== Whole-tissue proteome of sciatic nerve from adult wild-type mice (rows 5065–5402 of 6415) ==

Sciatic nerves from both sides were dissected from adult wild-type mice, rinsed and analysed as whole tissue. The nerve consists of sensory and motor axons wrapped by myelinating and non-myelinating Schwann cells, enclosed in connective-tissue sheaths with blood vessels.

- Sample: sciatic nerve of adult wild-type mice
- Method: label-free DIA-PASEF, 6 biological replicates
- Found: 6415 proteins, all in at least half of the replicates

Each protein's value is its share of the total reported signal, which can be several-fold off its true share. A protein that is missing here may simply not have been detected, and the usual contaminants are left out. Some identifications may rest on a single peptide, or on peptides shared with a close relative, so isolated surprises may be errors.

Grsf1 (G-rich sequence factor 1) [Q8C5Q4]: 12 ppm; Gtf2a2 (Transcription initiation factor IIA subunit 2) [Q80ZM7]: 12 ppm; Tsc22d1 (TSC22 domain family protein 1) [P62500]: 12 ppm; Pbld2 (Phenazine biosynthesis-like domain-containing protein 2) [Q9CXN7]: 12 ppm; Atp9b (Probable phospholipid-transporting ATPase IIB) [P98195]: 12 ppm; Podxl (Podocalyxin) [Q9R0M4]: 12 ppm; Ubl7 (Ubiquitin-like protein 7) [Q91W67]: 12 ppm; Traf3 (TNF receptor-associated factor 3) [Q60803]: 12 ppm; Tbc1d2b (TBC1 domain family member 2B) [Q3U0J8]: 12 ppm; IntS13 (Integrator complex subunit 13) [Q8QZV7]: 12 ppm, seen in 5 of 6; Cpsf1 (Cleavage and polyadenylation specificity factor subunit 1) [Q9EPU4]: 12 ppm; Baz1b (Tyrosine-protein kinase BAZ1B) [Q9Z277]: 12 ppm; Supv3l1 (ATP-dependent RNA helicase SUPV3L1, mitochondrial) [Q80YD1]: 12 ppm; Rmnd1 (Required for meiotic nuclear division protein 1 homolog) [Q8CI78]: 12 ppm; Slco2a1 (Solute carrier organic anion transporter family member 2A1) [Q9EPT5]: 11 ppm, seen in 5 of 6; Scarf2 (Scavenger receptor class F member 2) [P59222]: 11 ppm; Mios (GATOR2 complex protein MIOS) [Q8VE19]: 11 ppm; Acss3 (Acyl-CoA synthetase short-chain family member 3, mitochondrial) [Q14DH7]: 11 ppm; Atp7a (Copper-transporting ATPase 1) [Q64430]: 11 ppm; Pafah2 (Platelet-activating factor acetylhydrolase 2, cytoplasmic) [Q8VDG7]: 11 ppm; Ube2j1 (Ubiquitin-conjugating enzyme E2 J1) [Q9JJZ4]: 11 ppm; Tmed8 (Protein TMED8) [Q3UHI4]: 11 ppm; Ugt1a7 (UDP-glucuronosyltransferase 1A7) [Q6ZQM8]: 11 ppm; Map7 (Ensconsin) [O88735]: 11 ppm; Mad1l1 (Mitotic spindle assembly checkpoint protein MAD1) [Q9WTX8]: 11 ppm; Etnppl (Ethanolamine-phosphate phospho-lyase) [Q8BWU8]: 11 ppm; Mypn (Myopalladin) [Q5DTJ9]: 11 ppm, seen in 5 of 6; Atg13 (Autophagy-related protein 13) [Q91YI1]: 11 ppm, seen in 5 of 6; Camlg (Guided entry of tail-anchored proteins factor CAMLG) [P49070]: 11 ppm.
Nemf (Ribosome quality control complex subunit NEMF) [Q8CCP0]: 11 ppm; Cobl (Protein cordon-bleu) [Q5NBX1]: 11 ppm; Ldhd (Probable D-lactate dehydrogenase, mitochondrial) [Q7TNG8]: 11 ppm; Ift122 (Intraflagellar transport protein 122 homolog) [Q6NWV3]: 11 ppm; Ubap1 (Ubiquitin-associated protein 1) [Q8BH48]: 11 ppm, seen in 4 of 6; Scg3 (Secretogranin-3) [P47867]: 11 ppm; Stau1 (Double-stranded RNA-binding protein Staufen homolog 1) [Q9Z108]: 11 ppm; Map3k6 (Mitogen-activated protein kinase kinase kinase 6) [Q9WTR2]: 11 ppm, seen in 3 of 6; Sgcg (Gamma-sarcoglycan) [P82348]: 11 ppm, seen in 3 of 6; Mboat7 (Membrane-bound acylglycerophosphatidylinositol O-acyltransferase MBOAT7) [Q8CHK3]: 11 ppm; Trpv1 (Transient receptor potential cation channel subfamily V member 1) [Q704Y3]: 11 ppm; Sfrp4 (Secreted frizzled-related sequence protein 4) [Q9Z1N6]: 11 ppm; Mea1 (Male-enhanced antigen 1) [Q64327]: 11 ppm, seen in 5 of 6; Dohh (Deoxyhypusine hydroxylase) [Q99LN9]: 11 ppm; Clptm1l (Lipid scramblase CLPTM1L) [Q8BXA5]: 11 ppm; Omp (Olfactory marker protein) [Q64288]: 11 ppm, seen in 5 of 6; Mettl9 (Protein-L-histidine N-pros-methyltransferase) [Q9EPL4]: 11 ppm; Saa4 (Serum amyloid A-4 protein) [P31532]: 11 ppm; Dcaf11 (DDB1- and CUL4-associated factor 11) [Q91VU6]: 11 ppm; Rbbp5 (Retinoblastoma-binding protein 5) [Q8BX09]: 11 ppm; Tmcc3 (Transmembrane and coiled-coil domain protein 3) [Q8R310]: 11 ppm; Patj (InaD-like protein) [Q63ZW7]: 11 ppm; Tbck (TBC domain-containing protein kinase-like protein) [Q8BM85]: 11 ppm; Tssc4 (U5 small nuclear ribonucleoprotein TSSC4) [Q9JHE7]: 11 ppm; Nrxn1: 11 ppm, seen in 5 of 6; Ash2l (Set1/Ash2 histone methyltransferase complex subunit ASH2) [Q91X20]: 11 ppm; Virma (Protein virilizer homolog) [A2AIV2]: 11 ppm; Wdr41 (WD repeat-containing protein 41) [Q3UDP0]: 11 ppm; Camkk2 (Calcium/calmodulin-dependent protein kinase kinase 2) [Q8C078]: 11 ppm, seen in 5 of 6.
Map3k11 (Mitogen-activated protein kinase kinase kinase 11) [Q80XI6]: 11 ppm; Epn3 (Epsin-3) [Q91W69]: 11 ppm; Zfyve21 (Zinc finger FYVE domain-containing protein 21) [Q8VCM3]: 11 ppm; Pirt (Phosphoinositide-interacting protein) [Q8BFY0]: 11 ppm, seen in 5 of 6; Thoc5 (THO complex subunit 5 homolog) [Q8BKT7]: 11 ppm; Srsf10 (Serine/arginine-rich splicing factor 10) [Q9R0U0]: 11 ppm; Abca7 (ATP-binding cassette sub-family A member 7) [Q91V24]: 11 ppm; Syt7 (Synaptotagmin-7) [Q9R0N7]: 11 ppm; Rbm22 (Pre-mRNA-splicing factor RBM22) [Q8BHS3]: 11 ppm; Ankh (Mineralization regulator ANKH) [Q9JHZ2]: 11 ppm; Arxes1/Arxes2 (Adipocyte-related X-chromosome expressed sequence 1) [C0HK79]: 11 ppm; Arrdc1 (Arrestin domain-containing protein 1) [Q99KN1]: 11 ppm; Marchf5 (E3 ubiquitin-protein ligase MARCHF5) [Q3KNM2]: 11 ppm; Ttc9c (Tetratricopeptide repeat protein 9C) [Q810A3]: 11 ppm; Vamp4 (Vesicle-associated membrane protein 4) [O70480]: 11 ppm, seen in 5 of 6; Brat1 (Integrator complex assembly factor BRAT1) [Q8C3R1]: 11 ppm; Bin3 (Bridging integrator 3) [Q9JI08]: 11 ppm; Tmem165 (Putative divalent cation/proton antiporter TMEM165) [P52875]: 11 ppm, seen in 5 of 6; Usp19 (Ubiquitin carboxyl-terminal hydrolase 19) [Q3UJD6]: 11 ppm; Casp9 (Caspase-9) [Q8C3Q9]: 11 ppm; Pex3 (Peroxisomal biogenesis factor 3) [Q9QXY9]: 11 ppm; Cwc27 (Spliceosome-associated protein CWC27 homolog) [Q3TKY6]: 11 ppm, seen in 4 of 6; Mettl7b: 11 ppm; Dennd1a (DENN domain-containing protein 1A) [Q8K382]: 11 ppm; Mia2 (Melanoma inhibitory activity protein 2) [Q91ZV0]: 11 ppm; Mmp14 (Matrix metalloproteinase-14) [P53690]: 11 ppm; Gmfg (Glia maturation factor gamma) [Q9ERL7]: 11 ppm, seen in 5 of 6; Dmac1 (Distal membrane-arm assembly complex protein 1) [Q9CQ00]: 11 ppm; Csnk1e (Casein kinase I isoform epsilon) [Q9JMK2]: 11 ppm.
Plxna4 (Plexin-A4) [Q80UG2]: 11 ppm; Fndc3a (Fibronectin type-III domain-containing protein 3A) [Q8BX90]: 11 ppm; Dgat1 (Diacylglycerol O-acyltransferase 1) [Q9Z2A7]: 11 ppm; Aaas (Aladin) [P58742]: 11 ppm; Spon2 (Spondin-2) [Q8BMS2]: 11 ppm; Scara3 (Scavenger receptor class A member 3) [Q8C850]: 11 ppm; Nod1 (Nucleotide-binding oligomerization domain-containing protein 1) [Q8BHB0]: 11 ppm; Adhfe1 (Hydroxyacid-oxoacid transhydrogenase, mitochondrial) [Q8R0N6]: 11 ppm; Cul7 (Cullin-7) [Q8VE73]: 11 ppm; Nfyc (Nuclear transcription factor Y subunit gamma) [P70353]: 11 ppm, seen in 5 of 6; Mrps5 (Small ribosomal subunit protein uS5m) [Q99N87]: 11 ppm; Thoc2 (THO complex subunit 2) [B1AZI6]: 11 ppm; Fitm2 (Acyl-coenzyme A diphosphatase FITM2) [P59266]: 11 ppm, seen in 5 of 6; Ccdc51 (Mitochondrial potassium channel) [Q3URS9]: 11 ppm; Slit2 (Slit homolog 2 protein) [Q9R1B9]: 11 ppm; Fat4 (Protocadherin Fat 4) [Q2PZL6]: 11 ppm, seen in 3 of 6; Akap9 (A-kinase anchor protein 9) [Q70FJ1]: 11 ppm; Angptl7 (Angiopoietin-related protein 7) [Q8R1Q3]: 11 ppm; Myo9a (Unconventional myosin-IXa) [Q8C170]: 11 ppm; Smug1 (Single-strand selective monofunctional uracil DNA glycosylase) [Q6P5C5]: 11 ppm; Pfdn5 (Prefoldin subunit 5) [Q9WU28]: 11 ppm; Cnnm4 (Metal transporter CNNM4) [Q69ZF7]: 11 ppm; Lrrc8b (Volume-regulated anion channel subunit LRRC8B) [Q5DU41]: 11 ppm; Carmil1 (F-actin-uncapping protein LRRC16A) [Q6EDY6]: 11 ppm; Stx5 (Syntaxin-5) [Q8K1E0]: 11 ppm; Stard3nl (STARD3 N-terminal-like protein) [Q9DCI3]: 11 ppm, seen in 3 of 6; Edem3 (ER degradation-enhancing alpha-mannosidase-like protein 3) [Q2HXL6]: 11 ppm; Spryd4 (SPRY domain-containing protein 4) [Q91WK1]: 11 ppm; Mrps21 (Small ribosomal subunit protein bS21m) [P58059]: 11 ppm.
Ntrk3 (NT-3 growth factor receptor) [Q6VNS1]: 11 ppm; Golph3l (Golgi phosphoprotein 3-like) [Q8R088]: 11 ppm; Ythdc2 (3'-5' RNA helicase YTHDC2) [B2RR83]: 11 ppm, seen in 5 of 6; Abcb6 (ATP-binding cassette sub-family B member 6) [Q9DC29]: 11 ppm; Dph7 (Diphthine methyltransferase) [Q9CYU6]: 11 ppm; Zc3h14 (Zinc finger CCCH domain-containing protein 14) [Q8BJ05]: 11 ppm; Tab2 (TGF-beta-activated kinase 1 and MAP3K7-binding protein 2) [Q99K90]: 11 ppm; Selp (P-selectin) [Q01102]: 11 ppm, seen in 5 of 6; Anapc5 (Anaphase-promoting complex subunit 5) [Q8BTZ4]: 11 ppm; Crybg3 (Beta/gamma crystallin domain-containing protein 3) [Q80W49]: 11 ppm; Wdr45b (WD repeat domain phosphoinositide-interacting protein 3) [Q9CR39]: 11 ppm; Kctd10 (BTB/POZ domain-containing adapter for CUL3-mediated RhoA degradation protein 3) [Q922M3]: 11 ppm; Dusp22 (Dual specificity protein phosphatase 22) [Q99N11]: 11 ppm, seen in 5 of 6; Pxmp4 (Peroxisomal membrane protein 4) [Q9JJW0]: 11 ppm; Scarb1 (Scavenger receptor class B member 1) [Q61009]: 11 ppm, seen in 5 of 6; Tmem63b (Mechanosensitive cation channel TMEM63B) [Q3TWI9]: 11 ppm; Lrrk2 (Leucine-rich repeat serine/threonine-protein kinase 2) [Q5S006]: 11 ppm; Drap1 (Dr1-associated corepressor) [Q9D6N5]: 11 ppm; Msi2 (RNA-binding protein Musashi homolog 2) [Q920Q6]: 11 ppm; Adcy5 (Adenylate cyclase type 5) [P84309]: 11 ppm; Sympk (Symplekin) [Q80X82]: 11 ppm; Lmf2 (Lipase maturation factor 2) [Q8C3X8]: 11 ppm; Ltn1 (E3 ubiquitin-protein ligase listerin) [Q6A009]: 11 ppm, seen in 4 of 6; Orc6 (Origin recognition complex subunit 6) [Q9WUJ8]: 11 ppm; Crabp1 (Cellular retinoic acid-binding protein 1) [P62965]: 11 ppm; Rnf20 (E3 ubiquitin-protein ligase BRE1A) [Q5DTM8]: 11 ppm; Pdk4 ([Pyruvate dehydrogenase (acetyl-transferring)] kinase isozyme 4, mitochondrial) [O70571]: 11 ppm; Plcd4 (1-phosphatidylinositol 4,5-bisphosphate phosphodiesterase delta-4) [Q8K3R3]: 11 ppm; Prpf4b: 11 ppm.
Ptpn21 (Tyrosine-protein phosphatase non-receptor type 21) [Q62136]: 11 ppm; Ppp4r3a (Serine/threonine-protein phosphatase 4 regulatory subunit 3A) [Q6P2K6]: 11 ppm, seen in 5 of 6; Ppil3 (Peptidyl-prolyl cis-trans isomerase-like 3) [Q9D6L8]: 11 ppm; Mrps11 (Small ribosomal subunit protein uS11m) [Q9DCA2]: 11 ppm; Ak4 (Adenylate kinase 4, mitochondrial) [Q9WUR9]: 11 ppm; Slfn5 (Schlafen family member 5) [Q8CBA2]: 11 ppm; Vps37c (Vacuolar protein sorting-associated protein 37C) [Q8R105]: 11 ppm; Cstf3 (Cleavage stimulation factor subunit 3) [Q99LI7]: 11 ppm, seen in 5 of 6; Mrps2 (Small ribosomal subunit protein uS2m) [Q924T2]: 11 ppm, seen in 5 of 6; Rab3ip (Rab-3A-interacting protein) [Q68EF0]: 11 ppm; Il3ra (Interleukin-3 receptor subunit alpha) [P26952]: 11 ppm; Rnf185 (E3 ubiquitin-protein ligase RNF185) [Q91YT2]: 11 ppm, seen in 5 of 6; Zfand6 (AN1-type zinc finger protein 6) [Q9DCH6]: 11 ppm; Zhx2 (Zinc fingers and homeoboxes protein 2) [Q8C0C0]: 11 ppm; Ivns1abp (Influenza virus NS1A-binding protein homolog) [Q920Q8]: 11 ppm; Glt8d1 (Glycosyltransferase 8 domain-containing protein 1) [Q6NSU3]: 11 ppm; Gbp5 (Guanylate-binding protein 5) [Q8CFB4]: 11 ppm; Dock2 (Dedicator of cytokinesis protein 2) [Q8C3J5]: 11 ppm; Gucy1a1 (Guanylate cyclase soluble subunit alpha-1) [Q9ERL9]: 11 ppm; Cmip (C-Maf-inducing protein) [Q9D486]: 11 ppm; Cys1 (Cystin-1) [Q8R4T1]: 11 ppm; Tpk1 (Thiamine pyrophosphokinase 1) [Q9R0M5]: 11 ppm; Ergic2 (Endoplasmic reticulum-Golgi intermediate compartment protein 2) [Q9CR89]: 11 ppm; Aven (Cell death regulator Aven) [Q9D9K3]: 11 ppm; Cnot7 (CCR4-NOT transcription complex subunit 7) [Q60809]: 11 ppm; Ppp1r14b (Protein phosphatase 1 regulatory subunit 14B) [Q62084]: 11 ppm, seen in 3 of 6; Idua (Alpha-L-iduronidase) [P48441]: 11 ppm, seen in 5 of 6; Sh3bp1 (SH3 domain-binding protein 1) [P55194]: 11 ppm; Il36g (Interleukin-36 gamma) [Q8R460]: 10 ppm.
Ppfibp2 (Liprin-beta-2) [O35711]: 10 ppm; F8a1 (40-kDa huntingtin-associated protein) [Q00558]: 10 ppm; Lad1 (Ladinin-1) [P57016]: 10 ppm; Rragb (Ras-related GTP-binding protein B) [Q6NTA4]: 10 ppm, seen in 5 of 6; Atp6ap2 (Renin receptor) [Q9CYN9]: 10 ppm; Btbd1 (BTB/POZ domain-containing protein 1) [P58544]: 10 ppm, seen in 5 of 6; Srpx2 (Sushi repeat-containing protein SRPX2) [Q8R054]: 10 ppm; Clca3a1 (Calcium-activated chloride channel regulator 3A-1) [Q9QX15]: 10 ppm, seen in 4 of 6; Timmdc1 (Complex I assembly factor TIMMDC1, mitochondrial) [Q8BUY5]: 10 ppm; Mov10 (Putative helicase MOV-10) [P23249]: 10 ppm; Plxnd1 (Plexin-D1) [Q3UH93]: 10 ppm; Osbpl8 (Oxysterol-binding protein-related protein 8) [B9EJ86]: 10 ppm; Alox12 (Polyunsaturated fatty acid lipoxygenase ALOX12) [P39655]: 10 ppm; Speg (Striated muscle-specific serine/threonine-protein kinase) [Q62407]: 10 ppm, seen in 5 of 6; Plxna3 (Plexin-A3) [P70208]: 10 ppm; Nprl3 (GATOR1 complex protein NPRL3) [Q8VIJ8]: 10 ppm, seen in 5 of 6; Irf3 (Interferon regulatory factor 3) [P70671]: 10 ppm; Rnf7 (RING-box protein 2) [Q9WTZ1]: 10 ppm; Clic5 (Chloride intracellular channel protein 5) [Q8BXK9]: 10 ppm; Tbl1xr1 (F-box-like/WD repeat-containing protein TBL1XR1) [Q8BHJ5]: 10 ppm; Rsl1d1 (Ribosomal L1 domain-containing protein 1) [Q8BVY0]: 10 ppm; Arhgap23 (Rho GTPase-activating protein 23) [Q69ZH9]: 10 ppm; Casp1 (Caspase-1) [P29452]: 10 ppm; Tmem161a (Transmembrane protein 161A) [Q8VCA6]: 10 ppm; Syde1 (Rho GTPase-activating protein SYDE1) [Q9DBZ9]: 10 ppm; Cog3 (Conserved oligomeric Golgi complex subunit 3) [Q8CI04]: 10 ppm; Cluap1 (Clusterin-associated protein 1) [Q8R3P7]: 10 ppm, seen in 4 of 6; Ythdf3 (YTH domain-containing family protein 3) [Q8BYK6]: 10 ppm; Ctdp1 (RNA polymerase II subunit A C-terminal domain phosphatase) [Q7TSG2]: 10 ppm.
Fbxo4 (F-box only protein 4) [Q8CHQ0]: 10 ppm; Slc39a10 (Zinc transporter ZIP10) [Q6P5F6]: 10 ppm, seen in 5 of 6; Psd3 (PH and SEC7 domain-containing protein 3) [Q2PFD7]: 10 ppm; Vkorc1l1 (Vitamin K epoxide reductase complex subunit 1-like protein 1) [Q6TEK5]: 10 ppm; Dnttip2 (Deoxynucleotidyltransferase terminal-interacting protein 2) [Q8R2M2]: 10 ppm, seen in 3 of 6; Nhlrc3 (NHL repeat-containing protein 3) [Q8CCH2]: 10 ppm; Vps8 (Vacuolar protein sorting-associated protein 8 homolog) [Q0P5W1]: 10 ppm; Smg9 (Nonsense-mediated mRNA decay factor SMG9) [Q9DB90]: 10 ppm; Gtf2b (Transcription initiation factor IIB) [P62915]: 10 ppm; Cyth2 (Cytohesin-2) [P63034]: 10 ppm; Fry (Protein furry homolog) [E9Q8I9]: 10 ppm; Rxrb (Retinoic acid receptor RXR-beta) [P28704]: 10 ppm; Rgl2 (Ral guanine nucleotide dissociation stimulator-like 2) [Q61193]: 10 ppm; Zmym3 (Zinc finger MYM-type protein 3) [Q9JLM4]: 10 ppm, seen in 5 of 6; Gigyf2 (GRB10-interacting GYF protein 2) [Q6Y7W8]: 10 ppm; Nat8l (N-acetylaspartate synthetase) [Q3UGX3]: 10 ppm; Xpo5 (Exportin-5) [Q924C1]: 10 ppm; Kif16b (Kinesin-like protein KIF16B) [B1AVY7]: 10 ppm; Plekhg5 (Pleckstrin homology domain-containing family G member 5) [Q66T02]: 10 ppm; Slc20a2 (Sodium-dependent phosphate transporter 2) [Q80UP8]: 10 ppm; Snx8 (Sorting nexin-8) [Q8CFD4]: 10 ppm; Smpdl3a (Cyclic GMP-AMP phosphodiesterase SMPDL3A) [P70158]: 10 ppm; Ipo11 (Importin-11) [Q8K2V6]: 10 ppm; Pdcd2 (Programmed cell death protein 2) [P46718]: 10 ppm, seen in 5 of 6; Golga4 (Golgin subfamily A member 4) [Q91VW5]: 10 ppm; Rnf11 (RING finger protein 11) [Q9QYK7]: 10 ppm; C2cd5 (C2 domain-containing protein 5) [Q7TPS5]: 10 ppm; Apbb1ip (Amyloid beta A4 precursor protein-binding family B member 1-interacting protein) [Q8R5A3]: 10 ppm; Nup37 (Nucleoporin Nup37) [Q9CWU9]: 10 ppm.
Efcc1 (EF-hand and coiled-coil domain-containing protein 1) [Q9JJF6]: 10 ppm; Npr2 (Atrial natriuretic peptide receptor 2) [Q6VVW5]: 10 ppm; Wdr18 (WD repeat-containing protein 18) [Q4VBE8]: 10 ppm; Plscr2 (Phospholipid scramblase 2) [Q9DCW2]: 10 ppm; Akap8l (A-kinase anchor protein 8-like) [Q9R0L7]: 10 ppm; Unc45b (Protein unc-45 homolog B) [Q8CGY6]: 10 ppm; Lyst (Lysosomal-trafficking regulator) [P97412]: 10 ppm, seen in 5 of 6; Ctu2 (Cytoplasmic tRNA 2-thiolation protein 2) [Q3U308]: 10 ppm; Sipa1l2 (Signal-induced proliferation-associated 1-like protein 2) [Q80TE4]: 10 ppm; Scn8a (Sodium channel protein type 8 subunit alpha) [Q9WTU3]: 10 ppm; Coa3 (Cytochrome c oxidase assembly factor 3 homolog, mitochondrial) [Q9D2R6]: 10 ppm, seen in 5 of 6; Pus7 (Pseudouridylate synthase 7 homolog) [Q91VU7]: 10 ppm; Mlf2 (Myeloid leukemia factor 2) [Q99KX1]: 10 ppm; Loxl3 (Lysyl oxidase homolog 3) [Q9Z175]: 10 ppm; Creg1 (Protein CREG1) [O88668]: 10 ppm, seen in 5 of 6; Mrpl15 (Large ribosomal subunit protein uL15m) [Q9CPR5]: 10 ppm; Ciao2a (Cytosolic iron-sulfur assembly component 2A) [Q9DCL2]: 10 ppm; Yipf5 (Protein YIPF5) [Q9EQQ2]: 9.9 ppm; Def6 (Differentially expressed in FDCP 6) [Q8C2K1]: 9.9 ppm; Kdm3b (Lysine-specific demethylase 3B) [Q6ZPY7]: 9.9 ppm; Ube2g1 (Ubiquitin-conjugating enzyme E2 G1) [P62254]: 9.9 ppm; Rb1cc1 (RB1-inducible coiled-coil protein 1) [Q9ESK9]: 9.9 ppm; Timm13 (Mitochondrial import inner membrane translocase subunit Tim13) [P62075]: 9.9 ppm; Crbn (Protein cereblon) [Q8C7D2]: 9.9 ppm; Fam3c (Protein FAM3C) [Q91VU0]: 9.9 ppm; Ptprj (Receptor-type tyrosine-protein phosphatase eta) [Q64455]: 9.9 ppm; Rabepk (Rab9 effector protein with kelch motifs) [Q8VCH5]: 9.9 ppm; Chid1 (Chitinase domain-containing protein 1) [Q922Q9]: 9.9 ppm; Plcg2 (1-phosphatidylinositol 4,5-bisphosphate phosphodiesterase gamma-2) [Q8CIH5]: 9.9 ppm.
Csnk1g3 (Casein kinase I isoform gamma-3) [Q8C4X2]: 9.9 ppm, seen in 5 of 6; Maea (E3 ubiquitin-protein transferase MAEA) [Q4VC33]: 9.9 ppm; Sp100 (Nuclear autoantigen Sp-100) [O35892]: 9.9 ppm; Gnl3 (Guanine nucleotide-binding protein-like 3) [Q8CI11]: 9.9 ppm, seen in 5 of 6; Mrpl47 (Large ribosomal subunit protein uL29m) [Q8K2Y7]: 9.9 ppm; Wnk2 (Serine/threonine-protein kinase WNK2) [Q3UH66]: 9.8 ppm; Txndc9 (Thioredoxin domain-containing protein 9) [Q9CQ79]: 9.8 ppm; Slc12a6 (Solute carrier family 12 member 6) [Q924N4]: 9.8 ppm; Nrf1 (Nuclear respiratory factor 1) [Q9WU00]: 9.8 ppm; Nrm (Nurim) [Q8VC65]: 9.8 ppm, seen in 4 of 6; Mpp7 (MAGUK p55 subfamily member 7) [Q8BVD5]: 9.8 ppm; Dapk2 (Death-associated protein kinase 2) [Q8VDF3]: 9.8 ppm, seen in 5 of 6; Pbx1 (Pre-B-cell leukemia transcription factor 1) [P41778]: 9.8 ppm; Dnajc17 (DnaJ homolog subfamily C member 17) [Q91WT4]: 9.8 ppm; Rfx1 (MHC class II regulatory factor RFX1) [P48377]: 9.8 ppm; Sgsm1 (Small G protein signaling modulator 1) [Q8BPQ7]: 9.8 ppm; Sugp1 (SURP and G-patch domain-containing protein 1) [Q8CH02]: 9.8 ppm; Cmc2 (COX assembly mitochondrial protein 2 homolog) [Q8K199]: 9.8 ppm; Tab3 (TGF-beta-activated kinase 1 and MAP3K7-binding protein 3) [Q571K4]: 9.8 ppm; Gfra1 (GDNF family receptor alpha-1) [P97785]: 9.8 ppm; Arhgap21 (Rho GTPase-activating protein 21) [Q6DFV3]: 9.8 ppm; Tmbim6 (Bax inhibitor 1) [Q9D2C7]: 9.8 ppm; Map3k7 (Mitogen-activated protein kinase kinase kinase 7) [Q62073]: 9.8 ppm; Zbtb20 (Zinc finger and BTB domain-containing protein 20) [Q8K0L9]: 9.8 ppm; Ndufaf1 (Complex I intermediate-associated protein 30, mitochondrial) [Q9CWX2]: 9.8 ppm; Lrrc8d (Volume-regulated anion channel subunit LRRC8D) [Q8BGR2]: 9.7 ppm; Stx18 (Syntaxin-18) [Q8VDS8]: 9.7 ppm; Tanc2 (Protein TANC2) [A2A690]: 9.7 ppm; Msrb2 (Methionine-R-sulfoxide reductase B2, mitochondrial) [Q78J03]: 9.7 ppm.
Thoc6 (THO complex subunit 6 homolog) [Q5U4D9]: 9.7 ppm; Tango6 (Transport and Golgi organization protein 6 homolog) [Q8C3S2]: 9.7 ppm; Vill (Villin-like protein) [Q91YD6]: 9.7 ppm; Tenm3 (Teneurin-3) [Q9WTS6]: 9.7 ppm; Dhx30 (ATP-dependent RNA helicase DHX30) [Q99PU8]: 9.7 ppm; Tap2 (Antigen peptide transporter 2) [P36371]: 9.7 ppm; Nmt2 (Glycylpeptide N-tetradecanoyltransferase 2) [O70311]: 9.7 ppm; Eef1akmt2 (EEF1A lysine methyltransferase 2) [Q9D853]: 9.7 ppm; Mmaa (Methylmalonic aciduria type A homolog, mitochondrial) [Q8C7H1]: 9.7 ppm; Sh3bp4 (SH3 domain-binding protein 4) [Q921I6]: 9.7 ppm; Paip2/Paip2b (Polyadenylate-binding protein-interacting protein 2) [Q9D6V8]: 9.7 ppm, seen in 5 of 6; Dym (Dymeclin) [Q8CHY3]: 9.7 ppm; Timm17b (Mitochondrial import inner membrane translocase subunit Tim17-B) [Q9Z0V7]: 9.7 ppm; Parp9 (Protein mono-ADP-ribosyltransferase PARP9) [Q8CAS9]: 9.7 ppm; Plekha6 (Pleckstrin homology domain-containing family A member 6) [Q7TQG1]: 9.7 ppm; Chn2 (Beta-chimaerin) [Q80XD1]: 9.7 ppm; Vav3 (Guanine nucleotide exchange factor VAV3) [Q9R0C8]: 9.7 ppm, seen in 3 of 6; Rab43 (Ras-related protein Rab-43) [Q8CG50]: 9.7 ppm, seen in 5 of 6; Xiap (E3 ubiquitin-protein ligase XIAP) [Q60989]: 9.7 ppm; Ntng1 (Netrin-G1) [Q8R4G0]: 9.7 ppm; Mterf2 (Transcription termination factor 2, mitochondrial) [Q8BKY8]: 9.7 ppm; Tmbim1 (Protein lifeguard 3) [Q8BJZ3]: 9.7 ppm, seen in 3 of 6; Cars2 (Probable cysteine--tRNA ligase, mitochondrial) [Q8BYM8]: 9.6 ppm; Dvl1 (Segment polarity protein dishevelled homolog DVL-1) [P51141]: 9.6 ppm; Snx33 (Sorting nexin-33) [Q4VAA7]: 9.6 ppm; Nptx1 (Neuronal pentraxin-1) [Q62443]: 9.6 ppm; Hacl1 (2-hydroxyacyl-CoA lyase 1) [Q9QXE0]: 9.6 ppm; P4htm (Transmembrane prolyl 4-hydroxylase) [Q8BG58]: 9.6 ppm; Chil3 (Chitinase-like protein 3) [O35744]: 9.6 ppm, seen in 5 of 6.
Arhgap22 (Rho GTPase-activating protein 22) [Q8BL80]: 9.6 ppm; Fam210a (Protein FAM210A) [Q8BGY7]: 9.6 ppm; Gypc (Glycophorin-C) [Q78HU7]: 9.6 ppm; Tpd52l1 (Tumor protein D53) [O54818]: 9.6 ppm, seen in 4 of 6; Max (Protein max) [P28574]: 9.6 ppm; Nt5c1a (Cytosolic 5'-nucleotidase 1A) [A3KFX0]: 9.6 ppm, seen in 5 of 6; Nfyb (Nuclear transcription factor Y subunit beta) [P63139]: 9.6 ppm, seen in 4 of 6; Cdc73 (Parafibromin) [Q8JZM7]: 9.6 ppm; Igf2bp3 (Insulin-like growth factor 2 mRNA-binding protein 3) [Q9CPN8]: 9.6 ppm, seen in 5 of 6; Rrm1 (Ribonucleoside-diphosphate reductase large subunit) [P07742]: 9.6 ppm; Ccdc134 (Coiled-coil domain-containing protein 134) [Q8C7V8]: 9.6 ppm; Slc1a3 (Excitatory amino acid transporter 1) [P56564]: 9.6 ppm, seen in 5 of 6; Tmem177 (Transmembrane protein 177) [Q8BPE4]: 9.5 ppm; Prpf3 (U4/U6 small nuclear ribonucleoprotein Prp3) [Q922U1]: 9.5 ppm; Tubgcp4 (Gamma-tubulin complex component 4) [Q9D4F8]: 9.5 ppm; Exosc2 (Exosome complex component RRP4) [Q8VBV3]: 9.5 ppm; Larp4 (La-related protein 4) [Q8BWW4]: 9.5 ppm; Yrdc (Threonylcarbamoyl-AMP synthase) [Q3U5F4]: 9.5 ppm; Tspan14 (Tetraspanin-14) [Q8QZY6]: 9.5 ppm, seen in 5 of 6.